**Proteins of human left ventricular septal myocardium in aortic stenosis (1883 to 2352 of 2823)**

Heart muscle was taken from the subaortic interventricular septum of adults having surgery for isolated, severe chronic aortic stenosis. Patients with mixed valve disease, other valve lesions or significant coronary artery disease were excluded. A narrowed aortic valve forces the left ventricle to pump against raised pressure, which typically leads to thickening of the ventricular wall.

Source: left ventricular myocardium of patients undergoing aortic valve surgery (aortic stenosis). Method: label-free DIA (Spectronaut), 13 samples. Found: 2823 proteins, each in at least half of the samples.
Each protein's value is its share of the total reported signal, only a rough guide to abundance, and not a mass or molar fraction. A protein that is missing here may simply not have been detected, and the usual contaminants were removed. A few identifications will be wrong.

| Gene | Accession | Abundance (ppm) |
| --- | --- | --- |
| RPS20 | P60866 | 12 |
| MIPEP | Q99797 | 12 |
| ITIH5 | Q86UX2 | 12 |
| ELOB | Q15370 | 12 |
| NME3 | Q13232 | 12 |
| ACBD3 | Q9H3P7 | 12 |
| RTRAF | Q9Y224 | 12 |
| IGHA1 | P01876 | 12 |
| MCTS1 | Q9ULC4 | 12 |
| COPS2 | P61201 | 12 |
| CNP | P09543 | 12 |
| NCL | P19338 | 12 |
| CORO1C | Q9ULV4 | 12 |
| LBP | P18428 | 12 |
| TMED1 | Q13445 | 12 |
| CARD19 | Q96LW7 | 12 |
| PITPNB | P48739 | 12 |
| GCLC | P48506 | 12 |
| PTPN1 | P18031 | 12 |
| TGFB1I1 | O43294 | 12 |
| TLN1 | Q9Y490 | 12 |
| AFDN | P55196 | 12 |
| SARS1 | P49591 | 12 |
| CCDC90B | Q9GZT6 | 12 |
| SEPTIN10 | Q9P0V9 | 12 |
| EML1 | O00423 | 12 |
| GET4 | Q7L5D6 | 12 |
| PHGDH | O43175 | 12 |
| HMOX2 | P30519 | 12 |
| ASL | P04424 | 12 |
| LOXL1 | Q08397 | 12 |
| ARF5 | P84085 | 12 |
| TXNDC5 | Q8NBS9 | 12 |
| LNPEP | Q9UIQ6 | 12 |
| DHTKD1 | Q96HY7 | 12 |
| TMX4 | Q9H1E5 | 12 |
| SNRPD2 | P62316 | 12 |
| PLA2G15 | Q8NCC3 | 12 |
| CORO6 | Q6QEF8 | 12 |
| SPG7 | Q9UQ90 | 12 |
| RTN4IP1 | Q8WWV3 | 12 |
| PDK3 | Q15120 | 12 |
| LYRM4 | Q9HD34 | 12 |
| SMTN | P53814 | 12 |
| OSGEP | Q9NPF4 | 12 |
| NUP155 | O75694 | 12 |
| BAG6 | P46379 | 12 |
| MAP7D1 | Q3KQU3 | 12 |
| CORO1B | Q9BR76 | 12 |
| MRPS21 | P82921 | 12 |
| TM7SF2 | O76062 | 12 |
| PLCL1 | Q15111 | 12 |
| EGFLAM | Q63HQ2 | 12 |
| JPT2 | Q9H910 | 12 |
| CUL4A | Q13619 | 12 |
| RGN | Q15493 | 12 |
| PTER | Q96BW5 | 12 |
| DNM2 | P50570 | 12 |
| RCSD1 | Q6JBY9 | 12 |
| PHKB | Q93100 | 12 |
| DSC2 | Q02487 | 12 |
| RAB4A | P20338 | 12 |
| PPM1A | P35813 | 12 |
| FARSB | Q9NSD9 | 12 |
| COX11 | Q9Y6N1 | 12 |
| PLPP3 | O14495 | 12 |
| EIF2B2 | P49770 | 11 |
| SGCE | O43556 | 11 |
| ATP5PF | P18859 | 11 |
| SPCS2 | Q15005 | 11 |
| XIRP2 | A4UGR9 | 11 |
| MRPS7 | Q9Y2R9 | 11 |
| SLC25A10 | Q9UBX3 | 11 |
| NDUFA2 | O43678 | 11 |
| NAE1 | Q13564 | 11 |
| PROB1 | E7EW31 | 11 |
| HINT2 | Q9BX68 | 11 |
| SLC8A1 | P32418 | 11 |
| EIF5B | O60841 | 11 |
| TMT1A | Q9H8H3 | 11 |
| RPS15 | P62841 | 11 |
| CSNK1A1 | P48729 | 11 |
| RANBP3 | Q9H6Z4 | 11 |
| TWF2 | Q6IBS0 | 11 |
| EPRS1 | P07814 | 11 |
| HSPA4L | O95757 | 11 |
| ATXN10 | Q9UBB4 | 11 |
| MRPL11 | Q9Y3B7 | 11 |
| DEK | P35659 | 11 |
| SULT1A3/SULT1A4 | P0DMM9 | 11 |
| GSTM4 | Q03013 | 11 |
| HNRNPA0 | Q13151 | 11 |
| CDH1 | P12830 | 11 |
| PSMB8 | P28062 | 11 |
| PLCXD3 | Q63HM9 | 11 |
| CTSG | P08311 | 11 |
| ANGPTL2 | Q9UKU9 | 11 |
| MRPL19 | P49406 | 11 |
| RPA2 | P15927 | 11 |
| ATP2B4 | P23634 | 11 |
| TH | P07101 | 11 |
| NAGA | P17050 | 11 |
| TRIP6 | Q15654 | 11 |
| EPB41 | P11171 | 11 |
| RABGGTA | Q92696 | 11 |
| EIF3L | Q9Y262 | 11 |
| UFD1 | Q92890 | 11 |
| RPA1 | P27694 | 11 |
| LMAN1 | P49257 | 11 |
| BUB3 | O43684 | 11 |
| ZNRD2 | O60232 | 11 |
| RAB5C | P51148 | 11 |
| UCHL1 | P09936 | 11 |
| GRSF1 | Q12849 | 11 |
| GNAO1 | P09471 | 11 |
| MAPK3 | P27361 | 11 |
| ALDH16A1 | Q8IZ83 | 11 |
| IST1 | P53990 | 11 |
| FAM120A | Q9NZB2 | 11 |
| IGKV1-17 | P01599 | 11 |
| ARL3 | P36405 | 11 |
| IGHV3-9/IGHV3-43D | P01782 | 11 |
| SELENOW | P63302 | 11 |
| DPP3 | Q9NY33 | 11 |
| MYO18B | Q8IUG5 | 11 |
| CPOX | P36551 | 11 |
| TRMT10C | Q7L0Y3 | 11 |
| LGALS8 | O00214 | 11 |
| CYGB | Q8WWM9 | 11 |
| RPL17 | P18621 | 11 |
| NUDT16L1 | Q9BRJ7 | 11 |
| COMMD5 | Q9GZQ3 | 11 |
| LANCL2 | Q9NS86 | 11 |
| ARHGAP17 | Q68EM7 | 11 |
| PHKG2 | P15735 | 11 |
| SLC2A4 | P14672 | 11 |
| MRPS25 | P82663 | 11 |
| HNRNPL | P14866 | 11 |
| VPS36 | Q86VN1 | 11 |
| DHRS7B | Q6IAN0 | 11 |
| AP1M1 | Q9BXS5 | 11 |
| SNRPD1 | P62314 | 11 |
| PAWR | Q96IZ0 | 11 |
| MOGS | Q13724 | 11 |
| TRAPPC4 | Q9Y296 | 11 |
| NDUFAF7 | Q7L592 | 11 |
| CCDC141 | Q6ZP82 | 11 |
| WDR45B | Q5MNZ6 | 11 |
| SLC25A13 | Q9UJS0 | 11 |
| CHD4 | Q14839 | 11 |
| SRI | P30626 | 11 |
| COPB1 | P53618 | 11 |
| SNX6 | Q9UNH7 | 11 |
| EIF2S2 | P20042 | 10 |
| AKT1 | P31749 | 10 |
| MRPS5 | P82675 | 10 |
| MMP2 | P08253 | 10 |
| ABCF1 | Q8NE71 | 10 |
| ECPAS | Q5VYK3 | 10 |
| ACYP2 | P14621 | 10 |
| RPL3L | Q92901 | 10 |
| NPEPL1 | Q8NDH3 | 10 |
| AP2S1 | P53680 | 10 |
| SEC22B | O75396 | 10 |
| SNF8 | Q96H20 | 10 |
| TTR | P02766 | 10 |
| CLEC3B | P05452 | 10 |
| APOL1 | O14791 | 10 |
| RPS6KA3 | P51812 | 10 |
| SORD | Q00796 | 10 |
| TATDN1 | Q6P1N9 | 10 |
| RAB23 | Q9ULC3 | 10 |
| CRTAC1 | Q9NQ79 | 10 |
| SEC31A | O94979 | 10 |
| MTHFS | P49914 | 10 |
| RBM14 | Q96PK6 | 10 |
| QPRT | Q15274 | 10 |
| CTF1 | Q16619 | 10 |
| NSF | P46459 | 10 |
| SUSD2 | Q9UGT4 | 10 |
| IGF2BP2 | Q9Y6M1 | 10 |
| ARMT1 | Q9H993 | 10 |
| ADAMTS1 | Q9UHI8 | 10 |
| P4HA2 | O15460 | 10 |
| CDK4 | P11802 | 10 |
| LPCAT3 | Q6P1A2 | 10 |
| PECAM1 | P16284 | 10 |
| HPCAL1 | P37235 | 10 |
| SBSPON | Q8IVN8 | 10 |
| NUDT6 | P53370 | 10 |
| STRN3 | Q13033 | 10 |
| STK38L | Q9Y2H1 | 9.9 |
| SCFD1 | Q8WVM8 | 9.9 |
| GLA | P06280 | 9.9 |
| AIMP2 | Q13155 | 9.9 |
| GFUS | Q13630 | 9.9 |
| GOPC | Q9HD26 | 9.9 |
| U2AF1 | Q01081 | 9.9 |
| SPTA1 | P02549 | 9.9 |
| UNG | P13051 | 9.9 |
| SSC5D | A1L4H1 | 9.8 |
| PARS2 | Q7L3T8 | 9.8 |
| MYLK3 | Q32MK0 | 9.8 |
| EIF2B1 | Q14232 | 9.8 |
| MRPS14 | O60783 | 9.8 |
| OSBP | P22059 | 9.7 |
| CTSA | P10619 | 9.7 |
| PRPSAP1 | Q14558 | 9.7 |
| MRPL10 | Q7Z7H8 | 9.7 |
| NCSTN | Q92542 | 9.7 |
| SLC30A9 | Q6PML9 | 9.7 |
| UBA3 | Q8TBC4 | 9.7 |
| GMPR2 | Q9P2T1 | 9.7 |
| FUNDC1 | Q8IVP5 | 9.7 |
| KPNA3 | O00505 | 9.7 |
| PERM1 | Q5SV97 | 9.7 |
| OPTN | Q96CV9 | 9.7 |
| MRPL1 | Q9BYD6 | 9.7 |
| FARS2 | O95363 | 9.7 |
| AZGP1 | P25311 | 9.7 |
| RPS4X | P62701 | 9.7 |
| PGM2 | Q96G03 | 9.7 |
| LIMS1 | P48059 | 9.6 |
| OXNAD1 | Q96HP4 | 9.6 |
| RAB1A | P62820 | 9.6 |
| CD14 | P08571 | 9.6 |
| UBR4 | Q5T4S7 | 9.6 |
| NUBP2 | Q9Y5Y2 | 9.6 |
| CDV3 | Q9UKY7 | 9.6 |
| MYDGF | Q969H8 | 9.5 |
| NAXD | Q8IW45 | 9.5 |
| LAMTOR2 | Q9Y2Q5 | 9.5 |
| FBLIM1 | Q8WUP2 | 9.5 |
| PLIN5 | Q00G26 | 9.5 |
| DDX6 | P26196 | 9.5 |
| CUL5 | Q93034 | 9.5 |
| MLST8 | Q9BVC4 | 9.5 |
| THOP1 | P52888 | 9.5 |
| BAX | Q07812 | 9.4 |
| DHODH | Q02127 | 9.4 |
| ABLIM3 | O94929 | 9.4 |
| EBP | Q15125 | 9.4 |
| NIBAN2 | Q96TA1 | 9.4 |
| UTRN | P46939 | 9.4 |
| TTC19 | Q6DKK2 | 9.4 |
| SNX2 | O60749 | 9.4 |
| HDHD2 | Q9H0R4 | 9.3 |
| CMYA5 | Q8N3K9 | 9.3 |
| C5 | P01031 | 9.3 |
| MICOS10 | Q5TGZ0 | 9.3 |
| NUDT14 | O95848 | 9.3 |
| MLEC | Q14165 | 9.3 |
| NIF3L1 | Q9GZT8 | 9.3 |
| SMIM26 | A0A096LP01 | 9.3 |
| HMGCS2 | P54868 | 9.3 |
| STRN | O43815 | 9.3 |
| COMTD1 | Q86VU5 | 9.2 |
| VAPA | Q9P0L0 | 9.2 |
| ENTPD1 | P49961 | 9.2 |
| B2M | P61769 | 9.2 |
| TM9SF3 | Q9HD45 | 9.2 |
| PDCD10 | Q9BUL8 | 9.2 |
| MFN1 | Q8IWA4 | 9.2 |
| SUGT1 | Q9Y2Z0 | 9.2 |
| CCN5 | O76076 | 9.2 |
| HP | P00738 | 9.2 |
| NAA10 | P41227 | 9.2 |
| TIMM17B | O60830 | 9.2 |
| MSRA | Q9UJ68 | 9.1 |
| VAPB | O95292 | 9.1 |
| ATRN | O75882 | 9.1 |
| MAVS | Q7Z434 | 9.1 |
| EWSR1 | Q01844 | 9.1 |
| RAC1 | P63000 | 9.1 |
| UBA5 | Q9GZZ9 | 9.1 |
| PITHD1 | Q9GZP4 | 9.1 |
| STAT5A/STAT5B | P42229 | 9.1 |
| USP13 | Q92995 | 9.1 |
| CLNS1A | P54105 | 9.1 |
| NDUFAF6 | Q330K2 | 9.1 |
| RBM8A | Q9Y5S9 | 9 |
| CHTOP | Q9Y3Y2 | 9 |
| IL16 | Q14005 | 9 |
| EIF5A | P63241 | 9 |
| MRPS12 | O15235 | 9 |
| SLC25A1 | P53007 | 8.9 |
| FAM98A | Q8NCA5 | 8.9 |
| SRSF10 | O75494 | 8.9 |
| RHOC | P08134 | 8.9 |
| HSPA12B | Q96MM6 | 8.9 |
| NRAS/HRAS | P01111 | 8.9 |
| MAMDC2 | Q7Z304 | 8.8 |
| HIKESHI | Q53FT3 | 8.8 |
| CSNK2A2 | P19784 | 8.8 |
| TP53I3 | Q53FA7 | 8.8 |
| CKAP4 | Q07065 | 8.8 |
| COPG1 | Q9Y678 | 8.8 |
| NCLN | Q969V3 | 8.8 |
| CUL2 | Q13617 | 8.8 |
| SQSTM1 | Q13501 | 8.8 |
| PDE3A | Q14432 | 8.8 |
| PRKAB2 | O43741 | 8.8 |
| UBE2H | P62256 | 8.8 |
| ARVCF | O00192 | 8.7 |
| ARMCX2 | Q7L311 | 8.7 |
| TAPBP | O15533 | 8.7 |
| VPS45 | Q9NRW7 | 8.7 |
| DHX15 | O43143 | 8.7 |
| CUL3 | Q13618 | 8.7 |
| DMPK | Q09013 | 8.7 |
| STIM1 | Q13586 | 8.7 |
| LIMD1 | Q9UGP4 | 8.6 |
| PRPF19 | Q9UMS4 | 8.6 |
| EIF4G2 | P78344 | 8.6 |
| HBS1L | Q9Y450 | 8.6 |
| NEK9 | Q8TD19 | 8.6 |
| CDH5 | P33151 | 8.6 |
| PDK4 | Q16654 | 8.6 |
| NECAP2 | Q9NVZ3 | 8.6 |
| FKBP8 | Q14318 | 8.6 |
| C1S | P09871 | 8.6 |
| VTA1 | Q9NP79 | 8.6 |
| CRBN | Q96SW2 | 8.6 |
| SYNE1 | Q8NF91 | 8.5 |
| CYRIB | Q9NUQ9 | 8.5 |
| GRB2 | P62993 | 8.5 |
| CD55 | P08174 | 8.5 |
| COL28A1 | Q2UY09 | 8.5 |
| CLASP1 | Q7Z460 | 8.5 |
| RALB | P11234 | 8.5 |
| MRI1 | Q9BV20 | 8.5 |
| SACM1L | Q9NTJ5 | 8.5 |
| COMT | P21964 | 8.5 |
| AKAP12 | Q02952 | 8.5 |
| EIF3H | O15372 | 8.5 |
| PCOLCE2 | Q9UKZ9 | 8.5 |
| HIGD2A | Q9BW72 | 8.5 |
| DNLZ | Q5SXM8 | 8.5 |
| PTGIS | Q16647 | 8.4 |
| PLPBP | O94903 | 8.4 |
| IGHD | P01880 | 8.4 |
| SH3BGRL3 | Q9H299 | 8.4 |
| ARPC1B | O15143 | 8.4 |
| CAND1 | Q86VP6 | 8.4 |
| GIT2 | Q14161 | 8.4 |
| PRKACA | P17612 | 8.4 |
| SNRPGP15/SNRPG | A8MWD9 | 8.4 |
| MTDH | Q86UE4 | 8.4 |
| HLA-DPA1 | P20036 | 8.4 |
| STX7 | O15400 | 8.4 |
| MARK2 | Q7KZI7 | 8.4 |
| PODN | Q7Z5L7 | 8.3 |
| CDC42 | P60953 | 8.3 |
| TRAPPC1 | Q9Y5R8 | 8.3 |
| SRPRB | Q9Y5M8 | 8.3 |
| EPM2AIP1 | Q7L775 | 8.3 |
| SART1 | O43290 | 8.3 |
| ARL1 | P40616 | 8.3 |
| ABHD16A | O95870 | 8.3 |
| MRPL13 | Q9BYD1 | 8.2 |
| RPL9 | P32969 | 8.2 |
| MCAT | Q8IVS2 | 8.2 |
| CYFIP1 | Q7L576 | 8.2 |
| CTPS1 | P17812 | 8.2 |
| SNRPA | P09012 | 8.2 |
| RBM4 | Q9BWF3 | 8.2 |
| MAP1B | P46821 | 8.2 |
| EMILIN3 | Q9NT22 | 8.2 |
| LRRC39 | Q96DD0 | 8.2 |
| STT3A | P46977 | 8.1 |
| NNMT | P40261 | 8.1 |
| IGHG3 | P01860 | 8.1 |
| HUWE1 | Q7Z6Z7 | 8.1 |
| YAP1 | P46937 | 8.1 |
| TMEM30A | Q9NV96 | 8.1 |
| FAM98C | Q17RN3 | 8.1 |
| PLTP | P55058 | 8.1 |
| RAB10 | P61026 | 8.1 |
| DDRGK1 | Q96HY6 | 8.1 |
| GART | P22102 | 8.1 |
| IPO7 | O95373 | 8.1 |
| FKBP4 | Q02790 | 8.1 |
| ESYT2 | A0FGR8 | 8.1 |
| MTRF1L | Q9UGC7 | 8 |
| GLB1 | P16278 | 8 |
| MAP2K2 | P36507 | 8 |
| PDE6D | O43924 | 8 |
| RBX1 | P62877 | 8 |
| SYNCRIP | O60506 | 8 |
| HLA-DPB1 | P04440 | 8 |
| AKAP1 | Q92667 | 8 |
| GLRX5 | Q86SX6 | 8 |
| ISCA2 | Q86U28 | 7.9 |
| PLOD3 | O60568 | 7.9 |
| TTLL12 | Q14166 | 7.9 |
| FBXO3 | Q9UK99 | 7.9 |
| PIP4K2B | P78356 | 7.9 |
| RPL27 | P61353 | 7.9 |
| PACS1 | Q6VY07 | 7.9 |
| ROCK1 | Q13464 | 7.9 |
| NLN | Q9BYT8 | 7.8 |
| FXR1 | P51114 | 7.8 |
| PYGL | P06737 | 7.8 |
| SLC12A7 | Q9Y666 | 7.8 |
| UBQLN1 | Q9UMX0 | 7.8 |
| PRKAG1 | P54619 | 7.8 |
| AARS2 | Q5JTZ9 | 7.7 |
| CAPRIN1 | Q14444 | 7.7 |
| MAP2K4 | P45985 | 7.7 |
| VAT1L | Q9HCJ6 | 7.7 |
| TRIP10 | Q15642 | 7.7 |
| PTPRM | P28827 | 7.7 |
| WIPI1 | Q5MNZ9 | 7.7 |
| MYO18A | Q92614 | 7.6 |
| TSNAX | Q99598 | 7.6 |
| SMS | P52788 | 7.6 |
| SRP9 | P49458 | 7.6 |
| THEM6 | Q8WUY1 | 7.6 |
| FAM210A | Q96ND0 | 7.6 |
| UNC45A | Q9H3U1 | 7.6 |
| SELENOP | P49908 | 7.5 |
| USP47 | Q96K76 | 7.5 |
| CPQ | Q9Y646 | 7.5 |
| FLII | Q13045 | 7.5 |
| G6PD | P11413 | 7.5 |
| HARS1 | P12081 | 7.5 |
| SMU1 | Q2TAY7 | 7.5 |
| ZNF428 | Q96B54 | 7.4 |
| SUN1 | O94901 | 7.4 |
| MYOF | Q9NZM1 | 7.4 |
| DCAF8 | Q5TAQ9 | 7.4 |
| ARMCX1 | Q9P291 | 7.4 |
| COX15 | Q7KZN9 | 7.4 |
| PPP2R5D | Q14738 | 7.4 |
| EMC3 | Q9P0I2 | 7.4 |
| EMILIN2 | Q9BXX0 | 7.3 |
| STRN4 | Q9NRL3 | 7.3 |
| WARS2 | Q9UGM6 | 7.3 |
| TRIM28 | Q13263 | 7.3 |
| SRRT | Q9BXP5 | 7.3 |
| FOXRED1 | Q96CU9 | 7.3 |
| NUDT5 | Q9UKK9 | 7.3 |
| ANG | P03950 | 7.3 |
| ATXN3 | P54252 | 7.3 |
| MARCHF5 | Q9NX47 | 7.2 |
| TBCD | Q9BTW9 | 7.2 |
| CD74 | P04233 | 7.2 |
| PLCD1 | P51178 | 7.2 |
| HTRA1 | Q92743 | 7.2 |
| PGGT1B | P53609 | 7.2 |
| DCUN1D2 | Q6PH85 | 7.1 |
| WDR37 | Q9Y2I8 | 7.1 |
| LRG1 | P02750 | 7.1 |
| EOGT | Q5NDL2 | 7.1 |
| TMEM245 | Q9H330 | 7.1 |
| GOLIM4 | O00461 | 7 |
| LCP1 | P13796 | 7 |
| KDSR | Q06136 | 7 |
| SCPEP1 | Q9HB40 | 7 |
| NBAS | A2RRP1 | 7 |
| SCRN3 | Q0VDG4 | 7 |
| MGLL | Q99685 | 7 |
| PURB | Q96QR8 | 7 |
| DYNC1LI2 | O43237 | 7 |
| QSOX1 | O00391 | 7 |
| SH3KBP1 | Q96B97 | 7 |
| CNN2 | Q99439 | 7 |
| APP | P05067 | 7 |
| DYNLT1 | P63172 | 7 |
| ABRAXAS2 | Q15018 | 6.9 |